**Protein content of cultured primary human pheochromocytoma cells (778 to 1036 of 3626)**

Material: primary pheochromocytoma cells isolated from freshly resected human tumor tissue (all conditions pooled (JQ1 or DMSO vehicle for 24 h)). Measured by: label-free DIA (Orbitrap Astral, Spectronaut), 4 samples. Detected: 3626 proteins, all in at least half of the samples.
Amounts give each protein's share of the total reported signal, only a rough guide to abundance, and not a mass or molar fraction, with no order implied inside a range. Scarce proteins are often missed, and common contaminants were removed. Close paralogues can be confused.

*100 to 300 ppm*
• AARS1 [P49588]
• ABCB11 [O95342]
• ACADL [P28330]
• ACO1 [P21399]
• ACOT2/ACOT1 [P49753]
• AFG3L2 [Q9Y4W6]
• AHCYL1 [O43865]
• AKR1C4 [P17516]
• ALDH3A2 [P51648]
• ALDOC [P09972]
• AMPD3 [Q01432]
• AP1G1 [O43747]
• AP2S1 [P53680]
• API5 [Q9BZZ5]
• APMAP [Q9HDC9]
• ARF6 [P62330]
• ARL3 [P36405]
• ARPC2 [O15144]
• ARSB [P15848]
• ASAH1 [Q13510]
• ATAD1 [Q8NBU5]
• ATL3 [Q6DD88]
• ATP2B1 [P20020]
• ATP6V1F [Q16864]
• ATP6V1G1 [O75348]
• BCAP31 [P51572]
• BUB3 [O43684]
• CAPNS1 [P04632]
• CARHSP1 [Q9Y2V2]
• CBX3 [Q13185]
• CCDC47 [Q96A33]
• CCDC90B [Q9GZT6]
• CKAP4 [Q07065]
• CLPP [Q16740]
• CMPK1 [P30085]
• CNDP2 [Q96KP4]
• COL14A1 [Q05707]
• COL1A2 [P08123]
• COPB1 [P53618]
• COPS4 [Q9BT78]
• COPS5 [Q92905]
• CPQ [Q9Y646]
• CRIP1 [P50238]
• CSDE1 [O75534]
• CSK [P41240]
• CSNK2A1 [P68400]
• CTBP1 [Q13363]
• CTNNA1 [P35221]
• CTNNB1 [P35222]
• CUTC [Q9NTM9]
• DAG1 [Q14118]
• DBT [P11182]
• DCPS [Q96C86]
• DDAH2 [O95865]
• DDC [P20711]
• DDX39B [Q13838]
• DHRS1 [Q96LJ7]
• DLG1 [Q12959]
• DNAJC5 [Q9H3Z4]
• DSP [P15924]
• DYNLL2 [Q96FJ2]
• EHD1 [Q9H4M9]
• EIF2S2 [P20042]
• EIF2S3 [P41091]
• EIF3B [P55884]
• EIF3D [O15371]
• EIF3F [O00303]
• EIF3H [O15372]
• EIF3I [Q13347]
• EIF3K [Q9UBQ5]
• EIF4A3 [P38919]
• EIF4G1 [Q04637]
• EIF4H [Q15056]
• EIF5 [P55010]
• ELOB [Q15370]
• ELOC [Q15369]
• EPB41L3 [Q9Y2J2]
• EPRS1 [P07814]
• ERP29 [P30040]
• FAM3C [Q92520]
• FASN [P49327]
• FIS1 [Q9Y3D6]
• FUBP3 [Q96I24]
• FXR1 [P51114]
• FXR2 [P51116]
• GABARAPL2 [P60520]
• GDAP1 [Q8TB36]
• GET3 [O43681]
• GIT1 [Q9Y2X7]
• GLOD4 [Q9HC38]
• GMFB [P60983]
• GMPS [P49915]
• GPD1 [P21695]
• GRB2 [P62993]
• GRPEL1 [Q9HAV7]
• HAGH [Q16775]
• HARS1 [P12081]
• HCFC1 [P51610]
• HDAC1 [Q13547]
• HIBCH [Q6NVY1]
• HNRNPH3 [P31942]
• HSD17B10 [Q99714]
• HSD17B8 [Q92506]
• ILF2 [Q12905]
• ITGB1 [P05556]
• KHDRBS1 [Q07666]
• LAP3 [P28838]
• LIN7A [O14910]
• LIN7C [Q9NUP9]
• LMAN1 [P49257]
• LRPPRC [P42704]
• LTA4H [P09960]
• MACF1 [Q9UPN3]
• MACROH2A2 [Q9P0M6]
• MANF [P55145]
• MAP2 [P11137]
• MAP2K1 [Q02750]
• MAPRE2 [Q15555]
• MAPT [P10636]
• MECP2 [P51608]
• MPC1 [Q9Y5U8]
• MVP [Q14764]
• MYEF2 [Q9P2K5]
• MYO1C [O00159]
• NAPG [Q99747]
• NCEH1 [Q6PIU2]
• NDRG2 [Q9UN36]
• NDUFA12 [Q9UI09]
• NDUFA8 [P51970]
• NEFM [P07197]
• NFS1 [Q9Y697]
• NID2 [Q14112]
• NPDC1 [Q9NQX5]
• NSFL1C [Q9UNZ2]
• NUP93 [Q8N1F7]
• OPA1 [O60313]
• OXCT1 [P55809]
• OXSR1 [O95747]
• PAICS [P22234]
• PARVB [Q9HBI1]
• PCCA [P05165]
• PCK2 [Q16822]
• PDCD6IP [Q8WUM4]
• PEA15 [Q15121]
• PGLS [O95336]
• PGM1 [P36871]
• PGP [A6NDG6]
• PGRMC2 [O15173]
• PHOX2B [Q99453]
• PI4KA [P42356]
• PLD3 [Q8IV08]
• PLPBP [O94903]
• PMP2 [P02689]
• PPP3CA [Q08209]
• PPP3CB [P16298]
• PRELP [P51888]
• PRKACA [P17612]
• PRKAR1A [P10644]
• PRPF40A [O75400]
• PRPF8 [Q6P2Q9]
• PSMB3 [P49720]
• PSMB5 [P28074]
• PSMB7 [Q99436]
• PSMC6 [P62333]
• PSMD1 [Q99460]
• PSMD14 [O00487]
• PSMD6 [Q15008]
• PTGES3 [Q15185]
• PTPA [Q15257]
• PTPN23 [Q9H3S7]
• RAB21 [Q9UL25]
• RALY [Q9UKM9]
• RANBP1 [P43487]
• RARS1 [P54136]
• RBM39 [Q14498]
• RBM8A [Q9Y5S9]
• RHOT1 [Q8IXI2]
• RIOX1 [Q9H6W3]
• RPL21 [P46778]
• RPL36 [Q9Y3U8]
• RPL36A [P83881]
• RPL7 [P18124]
• RPS17 [P08708]
• RPS21 [P63220]
• RPS23 [P62266]
• RTCB [Q9Y3I0]
• RUVBL1 [Q9Y265]
• RUVBL2 [Q9Y230]
• SACM1L [Q9NTJ5]
• SAMM50 [Q9Y512]
• SCCPDH [Q8NBX0]
• SDF4 [Q9BRK5]
• SDHD [O14521]
• SEC61A1 [P61619]
• SEPTIN8 [Q92599]
• SERPING1 [P05155]
• SF3A1 [Q15459]
• SF3B1 [O75533]
• SF3B2 [Q13435]
• SF3B3 [Q15393]
• SF3B6 [Q9Y3B4]
• SGSM1 [Q2NKQ1]
• SIDT1 [Q9NXL6]
• SIGMAR1 [Q99720]
• SLC25A11 [Q02978]
• SLC25A24 [Q6NUK1]
• SNRNP200 [O75643]
• SNRNP70 [P08621]
• SNRPB2 [P08579]
• SNRPD1 [P62314]
• SNTB2 [Q13425]
• SNX12 [Q9UMY4]
• SNX2 [O60749]
• SNX3 [O60493]
• SNX6 [Q9UNH7]
• SPARC [P09486]
• SPCS2 [Q15005]
• SPOCK3 [Q9BQ16]
• SRP54 [P61011]
• SSR4 [P51571]
• ST13 [P50502]
• STIM1 [Q13586]
• STMN1 [P16949]
• STX6 [O43752]
• SUB1 [P53999]
• SUCLG2 [Q96I99]
• SUMO1 [P63165]
• SUMO2 [P61956]
• SUPT5H [O00267]
• SYNCRIP [O60506]
• TECR [Q9NZ01]
• TFG [Q92734]
• TGM2 [P21980]
• THOP1 [P52888]
• THRAP3 [Q9Y2W1]
• TINAGL1 [Q9GZM7]
• TM9SF4 [Q92544]
• TMED7 [Q9Y3B3]
• TMEM167A [Q8TBQ9]
• TMEM43 [Q9BTV4]
• TNPO1 [Q92973]
• TPM2 [P07951]
• TPM4 [P67936]
• TPR [P12270]
• TUBA3C/TUBA3D [P0DPH7]
• TUBA4A [P68366]
• TXN2 [Q99757]
• TXNDC5 [Q8NBS9]
• U2AF1 [Q01081]
• UBE2L3 [P68036]
• UBE2M [P61081]
• UBQLN1 [Q9UMX0]
• UFM1 [P61960]
• USO1 [O60763]
• VPS18 [Q9P253]
• VPS26A [O75436]
• VPS29 [Q9UBQ0]
• YBX1 [P67809]
• YES1 [P07947]